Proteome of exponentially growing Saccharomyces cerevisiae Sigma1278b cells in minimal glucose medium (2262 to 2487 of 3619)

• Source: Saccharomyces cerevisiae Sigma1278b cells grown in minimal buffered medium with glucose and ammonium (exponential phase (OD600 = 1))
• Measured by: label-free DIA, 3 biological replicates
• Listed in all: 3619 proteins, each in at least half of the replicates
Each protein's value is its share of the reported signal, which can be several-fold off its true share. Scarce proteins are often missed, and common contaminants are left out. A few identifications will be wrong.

2262. ERP2 Protein ERP2 [P39704]; 20 ppm
2263. VAC14 Vacuole morphology and inheritance protein 14 [Q06708]; 20 ppm
2264. MRH4 ATP-dependent RNA helicase MRH4, mitochondrial [P53166]; 20 ppm
2265. ACF4 Assembly-complementing factor 4 [P47129]; 20 ppm
2266. RRT14 Regulator of rDNA transcription protein 14 [P40470]; 20 ppm
2267. ENT4 Epsin-4 [Q07872]; 20 ppm
2268. UBC8 Ubiquitin-conjugating enzyme E2-24 kDa [P28263]; 20 ppm
2269. NOC2 Nucleolar complex protein 2 [P39744]; 20 ppm
2270. SPP41 Protein SPP41 [P38904]; 20 ppm
2271. RAD6 Ubiquitin-conjugating enzyme E2 2 [P06104]; 20 ppm
2272. FMN1 Riboflavin kinase [Q03778]; 20 ppm
2273. VOA1 V0 assembly protein 1 [P53262]; 20 ppm
2274. ATF2 Alcohol O-acetyltransferase 2 [P53296]; 20 ppm
2275. ACF2 Glucan endo-1,3-beta-D-glucosidase 2 [Q12168]; 20 ppm
2276. HEL2 E3 ubiquitin-protein ligase HEL2 [Q05580]; 20 ppm
2277. BRE5 UBP3-associated protein BRE5 [P53741]; 20 ppm
2278. APS3 AP-3 complex subunit sigma [P47064]; 20 ppm
2279. OAC1 Mitochondrial oxaloacetate transport protein [P32332]; 20 ppm
2280. YPR089W Dilute domain-containing protein YPR089W [O13585]; 20 ppm
2281. ARP8 Actin-like protein ARP8 [Q12386]; 20 ppm
2282. SRB6 Mediator of RNA polymerase II transcription subunit 22 [P32570]; 20 ppm
2283. BSP1 F-actin capping regulator BSP1 [Q06604]; 20 ppm
2284. SPP1 COMPASS component SPP1 [Q03012]; 20 ppm
2285. BEM4 GTPase-GDP dissociation stimulator BEM4 [P39011]; 20 ppm
2286. MAG1 DNA-3-methyladenine glycosylase [P22134]; 20 ppm
2287. PEF1 Peflin [P53238]; 20 ppm
2288. EFR3 Protein EFR3 [Q03653]; 20 ppm
2289. SFP1 Transcription factor SFP1 [P32432]; 20 ppm
2290. RUP1 UBA domain-containing protein RUP1 [Q12242]; 20 ppm
2291. ELP3 Elongator complex protein 3 [Q02908]; 19 ppm
2292. GRX6 Monothiol glutaredoxin-6 [Q12438]; 19 ppm
2293. UBP15 Ubiquitin carboxyl-terminal hydrolase 15 [P50101]; 19 ppm
2294. SDS3 Transcriptional regulatory protein SDS3 [P40505]; 19 ppm
2295. MTR3 Exosome complex component MTR3 [P48240]; 19 ppm
2296. SPT8 SAGA complex subunit SPT8 [P38915]; 19 ppm
2297. VTC3 Vacuolar transporter chaperone 3 complex subunit 3 [Q02725]; 19 ppm
2298. YMR090W UPF0659 protein YMR090W [Q04304]; 19 ppm
2299. SNU23 23 kDa U4/U6.U5 small nuclear ribonucleoprotein component [Q12368]; 19 ppm
2300. SPO14 Phospholipase D1 [P36126]; 19 ppm
2301. SMC4 Structural maintenance of chromosomes protein 4 [Q12267]; 19 ppm
2302. NUP145 Nucleoporin NUP145 [P49687]; 19 ppm
2303. GRX7 Monothiol glutaredoxin-7 [P38068]; 19 ppm
2304. RRP42 Exosome complex component RRP42 [Q12277]; 19 ppm
2305. ESC1 Silent chromatin protein ESC1 [Q03661]; 19 ppm
2306. PSH1 RING finger protein PSH1 [Q12161]; 19 ppm
2307. CWC21 Pre-mRNA-splicing factor CWC21 [Q03375]; 19 ppm
2308. MDV1 Mitochondrial division protein 1 [P47025]; 19 ppm
2309. YCF1 Metal resistance protein YCF1 [P39109]; 19 ppm
2310. MRC1 Mediator of replication checkpoint protein 1 [P25588]; 19 ppm
2311. HRK1 Serine/threonine-protein kinase HRK1 [Q08732]; 19 ppm
2312. SAS10 Something about silencing protein 10 [Q12136]; 19 ppm
2313. MEP2 Ammonium transporter MEP2 [P41948]; 19 ppm
2314. PAM17 Presequence translocated-associated motor subunit PAM17, mitochondrial [P36147]; 19 ppm
2315. MIC12 MICOS complex subunit MIC12 [P38341]; 19 ppm
2316. APL5 AP-3 complex subunit delta [Q08951]; 19 ppm
2317. ATE1 Arginyl-tRNA--protein transferase 1 [P16639]; 19 ppm
2318. CHO2 Phosphatidylethanolamine N-methyltransferase [P05374]; 19 ppm
2319. YLR345W Putative 6-phosphofructo-2-kinase/fructose-2,6-bisphosphatase YLR345W [Q06137]; 19 ppm
2320. BUB3 Spindle assembly checkpoint protein BUB3 [P26449]; 19 ppm
2321. MDH2 Malate dehydrogenase, cytoplasmic [P22133]; 19 ppm
2322. SEC61 Protein transport protein SEC61 [P32915]; 19 ppm
2323. DAD2 DASH complex subunit DAD2 [P36162]; 19 ppm
2324. TFB1 General transcription and DNA repair factor IIH subunit TFB1 [P32776]; 19 ppm
2325. HST2 NAD-dependent protein deacetylase HST2 [P53686]; 19 ppm
2326. JNM1 Nuclear migration protein JNM1 [P36224]; 19 ppm
2327. MRPS35 Small ribosomal subunit protein mS45 [P53292]; 19 ppm
2328. DPL1 Sphingosine-1-phosphate lyase [Q05567]; 19 ppm
2329. GAL83 SNF1 protein kinase subunit beta-3 [Q04739]; 19 ppm
2330. INO2 Protein INO2 [P26798]; 19 ppm
2331. MSB1 Morphogenesis-related protein MSB1 [P21339]; 19 ppm
2332. COQ3 Ubiquinone biosynthesis O-methyltransferase, mitochondrial [P27680]; 19 ppm
2333. YNL040W Putative alanyl-tRNA editing protein alaX [P53960]; 19 ppm
2334. MVB12 Multivesicular body sorting factor 12 [P42939]; 19 ppm
2335. TAF1 Transcription initiation factor TFIID subunit 1 [P46677]; 19 ppm
2336. MIP1 DNA polymerase gamma [P15801]; 19 ppm
2337. RRT2 Diphthine methyltransferase [P38332]; 19 ppm
2338. IMD2 Inosine-5'-monophosphate dehydrogenase 2 [P38697]; 19 ppm
2339. TMN2 Transmembrane 9 superfamily member 2 [Q04562]; 19 ppm
2340. UBP3 Ubiquitin carboxyl-terminal hydrolase 3 [Q01477]; 19 ppm
2341. EMP47 Protein EMP47 [P43555]; 19 ppm
2342. TOM71 Protein TOM71 [P38825]; 19 ppm
2343. NAR1 Cytosolic Fe-S cluster assembly factor NAR1 [P23503]; 19 ppm
2344. GAT1 Transcriptional regulatory protein GAT1 [P43574]; 19 ppm
2345. ULA1 NEDD8-activating enzyme E1 regulatory subunit [Q12059]; 19 ppm
2346. RPO41 DNA-directed RNA polymerase, mitochondrial [P13433]; 19 ppm
2347. SEC22 Protein transport protein SEC22 [P22214]; 19 ppm
2348. SLY1 Protein SLY1 [P22213]; 18 ppm
2349. NCE102 Non-classical export protein 2 [Q12207]; 18 ppm
2350. FET5 Iron transport multicopper oxidase FET5 [P43561]; 18 ppm
2351. BOS1 Protein transport protein BOS1 [P25385]; 18 ppm
2352. DBP6 ATP-dependent RNA helicase DBP6 [P53734]; 18 ppm
2353. PHO8 Repressible alkaline phosphatase [P11491]; 18 ppm
2354. GRE1 Protein GRE1 [Q08969]; 18 ppm
2355. RRP6 Exosome complex exonuclease RRP6 [Q12149]; 18 ppm
2356. LOT6 NAD(P)H-dependent FMN reductase LOT6 [Q07923]; 18 ppm
2357. MRPL11 Large ribosomal subunit protein uL10m [P36521]; 18 ppm
2358. STE50 Protein STE50 [P25344]; 18 ppm
2359. MSN2 Zinc finger protein MSN2 [P33748]; 18 ppm
2360. RRP4 Exosome complex component RRP4 [P38792]; 18 ppm
2361. SWP1 Dolichyl-diphosphooligosaccharide--protein glycosyltransferase subunit SWP1 [Q02795]; 18 ppm
2362. IST3 U2 snRNP component IST3 [P40565]; 18 ppm
2363. RAD1 DNA repair protein RAD1 [P06777]; 18 ppm
2364. IRC22 Increased recombination centers protein 22 [P40006]; 18 ppm
2365. VFA1 VPS4-associated protein 1 [P40080]; 18 ppm
2366. MSE1 Glutamate--tRNA ligase, mitochondrial [P48525]; 18 ppm
2367. MRP10 Small ribosomal subunit protein mS37 [O75012]; 18 ppm
2368. SET5 Histone-lysine N-methyltransferase SET5 [P38890]; 18 ppm
2369. LIP2 Octanoyltransferase, mitochondrial [Q06005]; 18 ppm
2370. WHI4 Protein WHI4 [Q07655]; 18 ppm
2371. NOP14 Nucleolar complex protein 14 [Q99207]; 18 ppm
2372. YOR238W Uncharacterized protein YOR238W [Q08634]; 18 ppm
2373. BEM3 GTPase-activating protein BEM3 [P32873]; 18 ppm
2374. RSC9 Chromatin structure-remodeling complex subunit RSC9 [Q03124]; 18 ppm
2375. SIN4 Mediator of RNA polymerase II transcription subunit 16 [P32259]; 18 ppm
2376. FYV8 Protein FYV8 [P46949]; 18 ppm
2377. RFC5 Replication factor C subunit 5 [P38251]; 18 ppm
2378. DUG2 Probable di- and tripeptidase DUG2 [P38149]; 18 ppm
2379. SAP1 Protein SAP1 [P39955]; 18 ppm
2380. LCB5 Sphingoid long chain base kinase 5 [Q06147]; 18 ppm
2381. MHP1 MAP-homologous protein 1 [P43638]; 18 ppm
2382. NAS2 Probable 26S proteasome regulatory subunit p27 [P40555]; 18 ppm
2383. RET3 Coatomer subunit zeta [P53600]; 18 ppm
2384. MRPL50 Large ribosomal subunit protein bL9m [P53724]; 18 ppm
2385. NUP116 Nucleoporin NUP116/NSP116 [Q02630]; 18 ppm
2386. RTS2 Zinc finger protein RTS2 [P40962]; 18 ppm
2387. YER034W Uncharacterized protein YER034W [P40022]; 18 ppm
2388. PTP1 Tyrosine-protein phosphatase 1 [P25044]; 18 ppm
2389. GUT2 Glycerol-3-phosphate dehydrogenase, mitochondrial [P32191]; 18 ppm
2390. RRP7 Ribosomal RNA-processing protein 7 [P25368]; 18 ppm
2391. MNN5 Alpha-1,2-mannosyltransferase MNN5 [P46982]; 18 ppm
2392. UME1 Transcriptional regulatory protein UME1 [Q03010]; 18 ppm
2393. RPN14 26S proteasome regulatory subunit RPN14 [P53196]; 18 ppm
2394. HOS4 Protein HOS4 [P40480]; 18 ppm
2395. SML1 Ribonucleotide reductase inhibitor protein SML1 [Q04964]; 18 ppm
2396. YMC1 Mitochondrial glycine transporter YMC1 [P32331]; 18 ppm
2397. YDR262W FAS1 domain-containing protein YDR262W [Q12331]; 18 ppm
2398. ARK1 Actin-regulating kinase 1 [P53974]; 18 ppm
2399. YPK2 Serine/threonine-protein kinase YPK2/YKR2 [P18961]; 18 ppm
2400. APL6 AP-3 complex subunit beta [P46682]; 18 ppm
2401. PHO2 Regulatory protein PHO2 [P07269]; 18 ppm
2402. RQT4 RQC trigger complex subunit RQT4 [P36119]; 18 ppm
2403. URB1 Nucleolar pre-ribosomal-associated protein 1 [P34241]; 18 ppm
2404. IDP3 Isocitrate dehydrogenase [NADP] [P53982]; 18 ppm
2405. BRE2 COMPASS component BRE2 [P43132]; 17 ppm
2406. AIM10 Probable proline--tRNA ligase, mitochondrial [P39965]; 17 ppm
2407. DSS4 Protein DSS4 [P32601]; 17 ppm
2408. YOR111W dTTP/UTP pyrophosphatase [Q99210]; 17 ppm
2409. STR2 Cystathionine gamma-synthase [P47164]; 17 ppm
2410. SAD1 Pre-mRNA-splicing factor SAD1 [P43589]; 17 ppm
2411. ALE1 Lysophospholipid acyltransferase [Q08548]; 17 ppm
2412. FMS1 Polyamine oxidase FMS1 [P50264]; 17 ppm
2413. CWP1 Cell wall protein CWP1 [P28319]; 17 ppm
2414. YPL245W Uncharacterized protein YPL245W [Q12179]; 17 ppm
2415. HOT13 Helper of Tim protein 13 [P36078]; 17 ppm
2416. FMO1 Thiol-specific monooxygenase [P38866]; 17 ppm
2417. IES4 Ino eighty subunit 4 [Q08561]; 17 ppm
2418. TRM13 tRNA:m(4)X modification enzyme TRM13 [Q12383]; 17 ppm
2419. CCC1 Protein CCC1 [P47818]; 17 ppm
2420. MTR10 mRNA transport regulator MTR10 [Q99189]; 17 ppm
2421. MED6 Mediator of RNA polymerase II transcription subunit 6 [P38782]; 17 ppm
2422. YKL107W Uncharacterized oxidoreductase YKL107W [P34251]; 17 ppm
2423. RFC1 Replication factor C subunit 1 [P38630]; 17 ppm
2424. YLR001C FAS1 domain-containing protein YLR001C [Q07895]; 17 ppm
2425. PEX22 Peroxisome assembly protein 22 [P39718]; 17 ppm
2426. DPH1 2-(3-amino-3-carboxypropyl)histidine synthase subunit 1 [P40487]; 17 ppm
2427. SYN8 Syntaxin-8 [P31377]; 17 ppm
2428. ECM19 Protein ECM19 [Q06011]; 17 ppm
2429. MSC1 Meiotic sister chromatid recombination protein 1 [Q03104]; 17 ppm
2430. YCS4 Condensin complex subunit 1 [Q06156]; 17 ppm
2431. SWI1 SWI/SNF chromatin-remodeling complex subunit SWI1 [P09547]; 17 ppm
2432. GGA1 ADP-ribosylation factor-binding protein GGA1 [Q06336]; 17 ppm
2433. THI6 Thiamine biosynthetic bifunctional enzyme [P41835]; 17 ppm
2434. CUE4 CUE domain-containing protein CUE4 [Q04201]; 17 ppm
2435. YDR286C Glutaredoxin-like protein YDR286C [Q05530]; 17 ppm
2436. CWC25 Pre-mRNA-splicing factor CWC25 [P53854]; 17 ppm
2437. VTA1 Vacuolar protein sorting-associated protein VTA1 [Q06263]; 17 ppm
2438. MHF1 Inner kinetochore subunit MHF1 [Q3E835]; 17 ppm
2439. PCL8 PHO85 cyclin-8 [Q08966]; 17 ppm
2440. APL3 AP-2 complex subunit alpha [P38065]; 17 ppm
2441. SND1 SRP-independent targeting protein 1 [Q04007]; 17 ppm
2442. NUP170 Nucleoporin NUP170 [P38181]; 17 ppm
2443. TDA10 Probable ATP-dependent kinase TDA10 [P42938]; 17 ppm
2444. GYL1 Probable GTPase-activating protein GYL1 [Q04322]; 17 ppm
2445. HFD1 Fatty aldehyde dehydrogenase HFD1 [Q04458]; 17 ppm
2446. COQ11 MIOREX complex component 2 [Q05892]; 17 ppm
2447. MOH1 Protein yippee-like MOH1 [P38191]; 17 ppm
2448. UBC6 Ubiquitin-conjugating enzyme E2 6 [P33296]; 17 ppm
2449. YMR262W Uncharacterized deoxyribonuclease YMR262W [P38430]; 17 ppm
2450. EHD3 Small ribosomal subunit protein mS47 [P28817]; 17 ppm
2451. TAD3 tRNA-specific adenosine deaminase subunit TAD3 [Q9URQ3]; 17 ppm
2452. MNN1 Alpha-1,3-mannosyltransferase MNN1 [P39106]; 17 ppm
2453. ALR1 Magnesium transporter ALR1 [Q08269]; 17 ppm
2454. OST1 Dolichyl-diphosphooligosaccharide--protein glycosyltransferase subunit 1 [P41543]; 17 ppm
2455. CBP4 Assembly factor CBP4 [P37267]; 17 ppm
2456. PFS2 Polyadenylation factor subunit 2 [P42841]; 17 ppm
2457. DAP2 Dipeptidyl aminopeptidase B [P18962]; 17 ppm
2458. NIT2 Deaminated glutathione amidase [P47016]; 17 ppm
2459. CDC53 Cell division control protein 53 [Q12018]; 16 ppm
2460. ENT2 Epsin-2 [Q05785]; 16 ppm
2461. VPS25 Vacuolar protein-sorting-associated protein 25 [P47142]; 16 ppm
2462. TAH18 NADPH-dependent diflavin oxidoreductase 1 [Q12181]; 16 ppm
2463. DIP5 Dicarboxylic amino acid permease [P53388]; 16 ppm
2464. NSG1 Protein NSG1 [P38837]; 16 ppm
2465. TES1 Peroxisomal acyl-coenzyme A thioester hydrolase 1 [P41903]; 16 ppm
2466. SKG3 Protein SKG3 [Q06315]; 16 ppm
2467. MRF1 Peptide chain release factor 1, mitochondrial [P30775]; 16 ppm
2468. LIN1 Protein LIN1 [P38852]; 16 ppm
2469. DML1 Protein DML1 [Q03652]; 16 ppm
2470. OCA2 Tyrosine-protein phosphatase-like protein OCA2 [P53949]; 16 ppm
2471. RPC34 DNA-directed RNA polymerase III subunit RPC6 [P32910]; 16 ppm
2472. KIN28 Serine/threonine-protein kinase KIN28 [P06242]; 16 ppm
2473. PDE1 3',5'-cyclic-nucleotide phosphodiesterase 1 [P22434]; 16 ppm
2474. PUT3 Proline utilization trans-activator [P25502]; 16 ppm
2475. PEX11 Peroxisomal membrane protein PMP27 [Q12462]; 16 ppm
2476. SST2 Protein SST2 [P11972]; 16 ppm
2477. RQC1 Ribosome quality control complex subunit 1 [Q05468]; 16 ppm
2478. SKN7 Transcription factor SKN7 [P38889]; 16 ppm
2479. DFG5 Mannan endo-1,6-alpha-mannosidase DFG5 [Q05031]; 16 ppm
2480. YOR012W Uncharacterized protein YOR012W [Q12351]; 16 ppm
2481. HSM3 DNA mismatch repair protein HSM3 [P38348]; 16 ppm
2482. SRP72 Signal recognition particle subunit SRP72 [P38688]; 16 ppm
2483. RIM11 Serine/threonine-protein kinase RIM11/MSD1 [P38615]; 16 ppm
2484. GYP6 GTPase-activating protein GYP6 [P32806]; 16 ppm
2485. RRP14 Ribosomal RNA-processing protein 14 [P36080]; 16 ppm
2486. ELP4 Elongator complex protein 4 [Q02884]; 16 ppm
2487. APA2 Diadenosine 5',5'''-P1,P4-tetraphosphate phosphorylase 2 [P22108]; 16 ppm